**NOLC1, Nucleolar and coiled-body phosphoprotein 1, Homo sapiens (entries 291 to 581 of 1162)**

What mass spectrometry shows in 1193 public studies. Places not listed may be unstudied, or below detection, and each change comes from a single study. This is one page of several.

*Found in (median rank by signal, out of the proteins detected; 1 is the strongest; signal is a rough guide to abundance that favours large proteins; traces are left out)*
  activated CD4+ T cells: no. 720 of 3400 (1 study)
  ACHN cells: no. 710 of 3400 (1 study)
  BJ-5ta cells: no. 980 of 6400 (1 study)
  leukemic stem/progenitor cells: no. 1100 of 7800 (1 study)
  SK-BR-3 cells: no. 920 of 5600 (3 studies, 380 to 1000)
  iPSC-derived cardiomyocyte differentiation culture: no. 810 of 4400 (1 study)
  A-498 cells: no. 900 of 5300 (2 studies, 720 to 1100)
  skin tumor: no. 1000 of 6500 (1 study)
  HFFF-TERT fibroblasts (Homo sapiens with Human betaherpesvirus 5): no. 1000 of 7000 (2 studies, 460 to 1600)
  RERF-LC-KJ cells: no. 710 of 3300 (1 study)
  D283 Med cells: no. 1200 of 9600 (1 study)
  HepG2 cells: no. 960 of 5800 (21 studies, middle half 570 to 1300)
  LS174T cells: no. 860 of 4700 (2 studies, 670 to 1100)
  MCF7 cells: no. 840 of 4400 (30 studies, middle half 510 to 1100)
  MKN cells: no. 600 of 2200 (1 study)
  T24 cells: no. 850 of 4400 (4 studies, 550 to 1200)
  EA.hy926 cells: no. 1100 of 7900 (2 studies, 950 to 1300)
  A549 cells (Homo sapiens with Influenza B virus): no. 950 of 5300 (1 study)
  OMM2.5 cells: no. 760 of 3400 (1 study)
  SK-N-BE(2)-C cells: no. 900 of 4700 (1 study)
  QBI-293 cells: no. 1100 of 7000 (1 study)
  Burkitt lymphoma tumor: no. 920 of 4900 (1 study)
  prostate tumor xenograft: no. 520 of 1500 (1 study)
  luminal progenitor cells: no. 1000 of 5800 (1 study)
  HUVEC: no. 1100 of 6500 (5 studies, 770 to 3500)
  hTERT RPE-1 cells: no. 1100 of 7100 (3 studies, 260 to 1700)
  SUIT-2 cells: no. 650 of 2300 (2 studies, 560 to 730)
  BT-20 cells: no. 1200 of 8100 (1 study)
  HMC3 cells: no. 1200 of 8100 (2 studies, 440 to 2000)
  PL45 cells: no. 680 of 2500 (1 study)
  PANC-1 and stellate cell co-culture: no. 640 of 2200 (1 study)
  MDA-MB-468 cells: no. 1000 of 5600 (5 studies, 350 to 2100)
  MO3.13 cells: no. 570 of 1700 (3 studies, 290 to 650)
  N/TERT keratinocytes: no. 950 of 4700 (1 study)
  CCRF-CEM cells: no. 850 of 3600 (1 study)
  lymphoblastoid cells: no. 850 of 3600 (2 studies, 440 to 1300)
  BPH1 cells: no. 560 of 1600 (1 study)
  mesangial cells: no. 1200 of 6800 (1 study)
  HPDE cells: no. 720 of 2500 (1 study)
  HT-1080 cells: no. 1000 of 5000 (5 studies, 270 to 1800)
  HFFF-TERT fibroblasts (Homo sapiens with Vaccinia virus): no. 1200 of 6900 (2 studies, 1000 to 1300)
  intracellular in epithelial cells (Pseudomonas aeruginosa with Homo sapiens): no. 930 of 4200 (1 study)
  U-87 MG cells: no. 1000 of 5200 (4 studies, 370 to 1500)
  ALL-SIL cells: no. 830 of 3300 (1 study)
  HPAF-II cells: no. 890 of 3800 (2 studies, 790 to 990)
  SUP-T1 cells: no. 750 of 2700 (2 studies, 660 to 840)
  urothelial tumoroids: no. 890 of 3800 (1 study)
  OVCAR-3 cells: no. 1200 of 7300 (3 studies, 860 to 1300)
  midbrain organoids: no. 960 of 4400 (2 studies, 440 to 1500)
  induced regulatory T cells: no. 860 of 3500 (1 study)
  A375R cells: no. 1100 of 5600 (1 study)
  LN-229 cells: no. 780 of 2900 (1 study)
  EGI-1 cells: no. 1100 of 5800 (1 study)
  MCF10A cells: no. 990 of 4500 (10 studies, middle half 700 to 1200)
  ovarian tumor: no. 1300 of 7300 (3 studies, 1100 to 3100)
  valve interstitial cells: no. 1300 of 7600 (1 study)
  HFFF-TERT fibroblasts: no. 1200 of 6900 (2 studies, 1100 to 1400)
  oral squamous cell carcinoma tissue: no. 620 of 1700 (1 study)
  urothelial tumor cells: no. 910 of 3700 (1 study)
  MRC-5 cells: no. 890 of 3500 (1 study)
  T47D cells: no. 1000 of 4800 (7 studies, 110 to 2300)
  H292 cells: no. 620 of 1700 (1 study)
  2102Ep cells: no. 860 of 3200 (1 study)
  induced hepatocytes: no. 1200 of 5900 (1 study)
  A1847 cells: no. 1000 of 4400 (1 study)
  ovarian carcinoma: no. 1000 of 4400 (1 study)
  BT-474 cells: no. 1200 of 5800 (4 studies, 690 to 2700)
  786-O cells: no. 720 of 2200 (1 study)
  Huh-7 Lunet cells: no. 810 of 2700 (1 study)
  SU.86.86 cells: no. 1400 of 7900 (1 study)
  CD4+ CAR-T cells: no. 1100 of 5100 (1 study)
  iPSC-derived myoblasts: no. 1200 of 5700 (1 study)
  JHOC-5 cells: no. 1300 of 6900 (2 studies, 310 to 2300)
  osteoblasts: no. 1300 of 7100 (1 study)
  Hs 578T cells: no. 1200 of 5800 (1 study)
  tumor pericytes: no. 1200 of 5600 (1 study)
  P12-ICHIKAWA cells: no. 920 of 3300 (1 study)
  U2OS cells: no. 1100 of 4800 (20 studies, middle half 700 to 1600)
  umbilical cord blood: no. 750 of 2200 (1 study)
  medulloblastoma: no. 1400 of 7700 (2 studies, 1300 to 1500)
  Caki-1 cells: no. 760 of 2200 (3 studies, 270 to 800)
  peripheral blood leukemia cells: no. 1200 of 5600 (3 studies, 650 to 1300)
  NCI-H838 cells: no. 910 of 3100 (1 study)
  prostate: no. 1100 of 4700 (2 studies, 830 to 1400)
  U251 cells: no. 1300 of 6600 (2 studies, 1300 to 1400)
  MFM223 and MDA-MB-231 cells: no. 1400 of 6900 (1 study)
  peripheral blood leukocytes: no. 1100 of 4100 (1 study)
  NB4 cells: no. 1200 of 4900 (2 studies, 410 to 1900)
  THP-1 macrophages (Homo sapiens with Vaccinia virus): no. 1400 of 7200 (1 study)
  neurons: no. 1300 of 5800 (1 study)
  NUGC cells: no. 790 of 2200 (1 study)
  naive pluripotent stem cells: no. 1100 of 4300 (1 study)
  HEK293A cells: no. 1100 of 4400 (1 study)
  SW1710 cells: no. 840 of 2500 (1 study)
  C3A cells: no. 990 of 3400 (1 study)
  PEER cells: no. 980 of 3400 (1 study)
  thymus: no. 940 of 3100 (1 study)
  RPE1 cells: no. 940 of 3000 (5 studies, 540 to 1100)
  WPMY-1 cells: no. 950 of 3100 (1 study)
  WaGa cells (Homo sapiens with Merkel cell polyomavirus): no. 1100 of 4200 (1 study)
  pancreatic tumor: no. 1600 of 8200 (2 studies, 1400 to 1700)
  LM3 cells: no. 1300 of 5300 (1 study)
  pancreatic islets: no. 1200 of 4700 (3 studies, 1000 to 1900)
  iPSC-derived microglia: no. 1400 of 6500 (1 study)
  naive T cells: no. 1300 of 5400 (1 study)
  medulloblastoma tumor: no. 1600 of 8300 (1 study)
  RCC4 cells: no. 1400 of 6300 (1 study)
  epidermal keratinocytes: no. 1000 of 3400 (2 studies, 900 to 1200)
  LPS141 cells: no. 1400 of 6600 (1 study)
  HepaRG cells: no. 840 of 2200 (1 study)
  SK-MEL-239 cells: no. 1200 of 4700 (1 study)
  ECRF24 cells: no. 1000 of 3300 (1 study)
  H441 cells: no. 1600 of 7600 (3 studies, 180 to 2200)
  epidermis: no. 920 of 2600 (1 study)
  LNCaP cells: no. 1400 of 6000 (7 studies, 96 to 2800)
  PNT1A cells: no. 1300 of 5300 (1 study)
  memory T cells: no. 1300 of 5500 (1 study)
  MOLT-16 cells: no. 1000 of 3400 (1 study)
  bladder cancer cell lines: no. 1300 of 4900 (1 study)
  LN-18 cells: no. 860 of 2300 (1 study)
  NCI-H1650 cells: no. 1100 of 3300 (1 study)
  HPAC cells: no. 900 of 2400 (3 studies, 550 to 930)
  esophageal epithelium: no. 920 of 2500 (1 study)
  iPSC-derived cardiomyocytes: no. 1400 of 6000 (7 studies, 740 to 2100)
  iPSC-derived neurons: no. 1500 of 6800 (6 studies, 370 to 2700)
  HGEK-16 gingival keratinocytes (Homo sapiens with Aggregatibacter aphrophilus): no. 1100 of 3300 (1 study)
  SGBS preadipocytes: no. 950 of 2600 (1 study)
  DU145 cells: no. 1500 of 6200 (2 studies, 900 to 2000)
  HK-2 cells: no. 1300 of 4600 (2 studies, 1100 to 1500)
  proximal tubular epithelial cells: no. 1500 of 6400 (1 study)
  iPSC-derived cardiac cells: no. 1600 of 6800 (1 study)
  trophoblast stem cells: no. 1400 of 5200 (2 studies, 1000 to 1700)
  enteroids: no. 1500 of 6300 (1 study)
  Hs 766T cells: no. 880 of 2100 (1 study)
  Caki-2 cells: no. 890 of 2100 (2 studies, 620 to 1200)
  pancreatic cancer cell lines: no. 1200 of 3500 (1 study)
  H4 neuroglioma cells: no. 1200 of 3500 (1 study)
  SCC61 cells: no. 1100 of 3300 (1 study)
  DKFZ-BT40 cells: no. 1500 of 5600 (1 study)
  umbilical vein endothelial cells: no. 1400 of 5400 (5 studies, 820 to 3600)
  kidney organoids: no. 1200 of 3500 (1 study)
  WM239A cells: no. 1700 of 7200 (1 study)
  choroid plexus organoids: no. 1600 of 6300 (1 study)
  head and neck squamous cell carcinoma tumor: no. 1900 of 9200 (1 study)
  double-positive cells: no. 1500 of 5800 (1 study)
  RPTEC/TERT1 cells: no. 1100 of 3300 (2 studies, 1000 to 1300)
  ERα-CALUX cells: no. 1400 of 4700 (1 study)
  SKOV3-IP1 cells: no. 1600 of 6300 (1 study)
  colon: no. 1300 of 4400 (5 studies, 650 to 2400)
  peripheral blood mononuclear cells: no. 1600 of 6100 (4 studies, 810 to 2300)
  neural stem cells: no. 1800 of 8400 (2 studies, 1600 to 2100)
  CD8+ T cells: no. 970 of 2400 (2 studies, 900 to 1000)
  T cells: no. 1200 of 3700 (7 studies, 210 to 2400)
  distal colon: no. 800 of 1600 (1 study)
  iPSC-derived midbrain progenitor cells: no. 1600 of 6700 (1 study)
  SK-OV-3 cells: no. 1100 of 2800 (4 studies, 250 to 2800)
  alveolar type 2 epithelial cells: no. 1000 of 2600 (1 study)
  embryo: no. 700 of 1200 (1 study)
  conventional CD4+ T cells: no. 1100 of 3000 (1 study)
  proximal colon: no. 810 of 1600 (1 study)
  Capan-2 cells: no. 1000 of 2400 (3 studies, 830 to 1100)
  Patu-T cells: no. 1100 of 2800 (1 study)
  cortical neurons: no. 960 of 2200 (1 study)
  coronary artery endothelial cells: no. 1400 of 4700 (3 studies, 1300 to 1700)
  THP-1 macrophages: no. 1500 of 4900 (9 studies, middle half 1400 to 1500)
  HGEK-16 gingival keratinocytes: no. 1200 of 3100 (1 study)
  HGEK-16 gingival keratinocytes (Homo sapiens with Aggregatibacter aphrophilus with Aggregatibacter actinomycetemcomitans): no. 1200 of 3300 (1 study)
  ventricular zone: no. 1100 of 2600 (1 study)
  AsPC-1 cells: no. 1300 of 4000 (3 studies, 690 to 1400)
  HGEK-16 gingival keratinocytes (Homo sapiens with Aggregatibacter actinomycetemcomitans): no. 1200 of 3300 (1 study)
  metastatic pancreatic ductal adenocarcinoma tumor: no. 1700 of 7000 (1 study)
  HFE cells: no. 860 of 1700 (1 study)
  ABC-1 cells: no. 1200 of 3300 (1 study)
  PC-3 cells: no. 1600 of 5800 (8 studies, middle half 1000 to 2200)
  neuroepithelial stem cells: no. 1200 of 3200 (1 study)
  LOUCY cells: no. 1300 of 3600 (1 study)
  HBEC3-KT cells: no. 1500 of 4600 (1 study)
  CD3+ T cells: no. 1200 of 3100 (1 study)
  metastatic tumor: no. 970 of 2100 (1 study)
  B cells: no. 1200 of 2900 (3 studies, 260 to 1200)
  differentiated neural progenitor cells: no. 1700 of 5900 (1 study)
  exocrine pancreas: no. 1600 of 5800 (2 studies, 1500 to 1800)
  intestine: no. 1000 of 2200 (1 study)
  chronic lymphocytic leukemia cells: no. 1300 of 3800 (3 studies, 1300 to 2100)
  RT-112 cells: no. 1100 of 2600 (2 studies, 450 to 1800)
  dentate gyrus: no. 1500 of 4900 (1 study)
  KARPAS-45 cells: no. 1300 of 3400 (1 study)
  Huh1 cells: no. 1700 of 5900 (2 studies)
  pluripotent stem cell-derived neurons: no. 1400 of 4100 (1 study)
  OVSAHO cells: no. 1600 of 5000 (1 study)
  H4 cells: no. 1600 of 5100 (1 study)
  DKFZ-BT66 cells: no. 1700 of 5700 (1 study)
  LGG275 astrocytoma cells: no. 1600 of 5300 (1 study)
  3D bone model: no. 1300 of 3300 (1 study)
  HCCLM3 cells: no. 1700 of 5800 (1 study)
  colorectal tumor: no. 1600 of 5100 (4 studies, 980 to 2000)
  CFPAC-1 cells: no. 1000 of 2200 (2 studies, 840 to 1300)
  skeletal muscle: no. 1600 of 5100 (1 study)
  astrocytes: no. 1400 of 4000 (3 studies, 880 to 2400)
  BEAS-2B cells: no. 1600 of 5100 (2 studies, 1400 to 1800)
  prostate tumor orthograft (Homo sapiens with Mus musculus): no. 1200 of 3000 (1 study)
  transplanted colon organoids: no. 1600 of 4700 (1 study)
  COR-L24 cells: no. 2100 of 8500 (1 study)
  brainstem organoids: no. 1300 of 3000 (1 study)
  NCM460 cells: no. 840 of 1300 (1 study)
  SK-HEP-1 cells: no. 1400 of 3600 (1 study)
  ES-2 cells: no. 1600 of 4800 (1 study)
  lentoid bodies: no. 2200 of 8700 (1 study)
  lung: no. 1700 of 5300 (4 studies, 1100 to 3000)
  breast tumor: no. 1600 of 4600 (5 studies, 640 to 2400)
  regulatory T cells: no. 1300 of 3100 (1 study)
  pheochromocytoma cells: no. 1400 of 3600 (1 study)
  patient-derived glioblastoma cells: no. 1500 of 4100 (1 study)
  SNU-387 cells: no. 1900 of 6300 (2 studies, 1100 to 2600)
  glioblastoma stem cells: no. 1300 of 2900 (2 studies, 840 to 1700)
  PeTa cells: no. 1400 of 3700 (1 study)
  keratinocytes: no. 1500 of 4100 (6 studies, 1300 to 2500)
  induced neurons: no. 1900 of 6700 (4 studies, 330 to 3300)
  pancreatic ductal adenocarcinoma cells: no. 900 of 1400 (1 study)
  HSMM-C3 cells: no. 1500 of 4100 (1 study)
  prostate cancer organoids: no. 2000 of 7100 (1 study)
  bronchial epithelial cells: no. 1600 of 4600 (2 studies, 1400 to 1800)
  iPSC-derived astrocytes: no. 2000 of 6800 (4 studies, 1300 to 2300)
  ascending colon: no. 1200 of 2300 (1 study)
  differentiated neurons: no. 1400 of 3200 (1 study)
  cerebral organoids: no. 1800 of 5400 (9 studies, middle half 1300 to 2400)
  pancreas: no. 1800 of 5400 (4 studies, 830 to 3600)
  NIH:OVCAR-3 cells: no. 1700 of 4900 (1 study)
  HSB-2 cells: no. 1400 of 3300 (1 study)
  limbal epithelial stem cells: no. 1600 of 4100 (1 study)
  epidermis of skin equivalent: no. 1500 of 3700 (1 study)
  prefrontal cortex: no. 2300 of 8500 (1 study)
  retinal pigment epithelium: no. 2100 of 7100 (1 study)
  telencephalic organoids: no. 1900 of 5900 (1 study)
  aortic smooth muscle cells: no. 1800 of 5300 (1 study)
  esophagus: no. 1700 of 4600 (4 studies, 1300 to 2200)
  patient-derived tumoroids: no. 2100 of 6600 (1 study)
  IGROV1 cells: no. 1800 of 5200 (1 study)
  brain microvascular endothelial cells: no. 1800 of 4900 (5 studies, 1600 to 2100)
  TT cells: no. 2300 of 8100 (1 study)
  AC16 cells: no. 2100 of 6500 (2 studies, 1100 to 3100)
  granulosa cells: no. 1700 of 4000 (4 studies, 1400 to 2300)
  92-1 cells: no. 1400 of 2900 (1 study)
  air-liquid interface bronchial epithelial cultures (Homo sapiens with Rhinovirus C): no. 1200 of 1900 (1 study)
  MUTZ-3 cells: no. 1700 of 4200 (1 study)
  pancreatic stellate cells: no. 1700 of 4200 (1 study)
  pancreatic duct-like organoids: no. 1900 of 5200 (2 studies, 1000 to 2800)
  GAMG cells: no. 2200 of 7000 (2 studies, 1000 to 3500)
  intermediate monocytes: no. 1700 of 4100 (1 study)
  ARPE-19 cells: no. 2200 of 6600 (2 studies, 1400 to 3000)
  intestinal epithelial cell monolayers: no. 2000 of 5500 (1 study)
  glioblastoma cells: no. 2200 of 6400 (5 studies, 450 to 4100)
  liver sinusoidal endothelial cells: no. 2200 of 6800 (1 study)
  neural stem cell spheroids: no. 1400 of 2600 (1 study)
  PC-3 and PC-3M cells: no. 1400 of 2600 (1 study)
  HFF-1 cells (Homo sapiens with Human betaherpesvirus 5): no. 2000 of 5100 (1 study)
  low-density neutrophils: no. 1600 of 3200 (1 study)
  HFF-1 cells: no. 2000 of 5400 (3 studies, 1900 to 2600)
  Huh7 cells (Homo sapiens with Dengue virus): no. 1200 of 1800 (1 study)
  placenta barrier model: no. 2400 of 7000 (1 study)
  bronchial epithelial cells (Homo sapiens with Severe acute respiratory syndrome-related coronavirus): no. 2100 of 5400 (1 study)
  bronchial epithelial cells (Homo sapiens with Severe acute respiratory syndrome coronavirus 2): no. 2100 of 5400 (1 study)
  oral squamous cell carcinoma: no. 1900 of 4600 (1 study)
  liver metastasis: no. 2400 of 7000 (1 study)
  HBLAK cells: no. 1400 of 2400 (1 study)
  CD4+CCR6+ T cells: no. 2000 of 5000 (1 study)
  BT40 cells: no. 1900 of 4600 (1 study)
  CHP-212 cells: no. 1200 of 1900 (1 study)
  brain organoids (Homo sapiens with Oropouche virus): no. 2100 of 5200 (1 study)
  tonsil: no. 2000 of 5000 (1 study)
  exocrine pancreas parenchyma: no. 1400 of 2500 (1 study)
  OECM-1 cells: no. 2400 of 6700 (1 study)
  glioma stem cells: no. 2400 of 7000 (3 studies, 900 to 2500)
  SU-DIPGXIII cells: no. 1500 of 2600 (1 study)
  synovial membrane: no. 2400 of 7000 (1 study)
  endothelial cells: no. 1900 of 4300 (1 study)
  melanoma: no. 2500 of 7300 (3 studies, 1800 to 3300)
  triple-negative breast cancer cells: no. 1400 of 2300 (1 study)
  dermal lymphatic endothelial cells: no. 2000 of 4600 (1 study)
  CaOV3 cells: no. 2100 of 5000 (1 study)
  cortical organoids: no. 2100 of 4900 (3 studies, 1100 to 2500)
  colorectal adenoma: no. 2200 of 5200 (2 studies, 1900 to 2400)
  hepatocytes: no. 2000 of 4500 (5 studies, 1800 to 3100)
  UPMM3 cells: no. 1700 of 3200 (1 study)
  ReN-derived astrocytes: no. 1500 of 2300 (1 study)
  urinary bladder: no. 1700 of 3100 (2 studies, 780 to 2600)
  monocyte-derived macrophages: no. 2400 of 6200 (2 studies, 1800 to 3000)
  liver spheroids: no. 2300 of 5900 (1 study)
  lung microvascular endothelial cells: no. 2100 of 4600 (1 study)
  cortical plate: no. 1600 of 2600 (1 study)
  UPMD2 cells: no. 1700 of 3200 (1 study)